# Staphylococcus aureus SAUSA300_2592 (DoxX family protein) [A0A0H2XJ20]

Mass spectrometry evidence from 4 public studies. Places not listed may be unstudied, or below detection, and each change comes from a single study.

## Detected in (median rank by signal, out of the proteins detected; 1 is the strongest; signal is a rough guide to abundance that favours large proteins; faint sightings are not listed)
• cultured cells	#1100 of 1900 (2 studies, 1000 to 1200)

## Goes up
• growth in milk vs growth on BHI [Staphylococcus aureus JE2 (MRSA) cultures grown on agar]: 2.2-fold (n=5)
• growth in milk vs growth on bovine serum [Staphylococcus aureus JE2 (MRSA) cultures grown on agar]: 3.4-fold (n=5)

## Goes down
• 500 µM 2,2-dipyridyl (6 h) vs untreated [Staphylococcus aureus USA300 LAC wild-type cells grown in TSB]: 2-fold (n=3)
• 6 µM L15 (5 h) vs DMSO [Staphylococcus aureus USA300 Lac (JE2) cells]: 2.4-fold (n=4)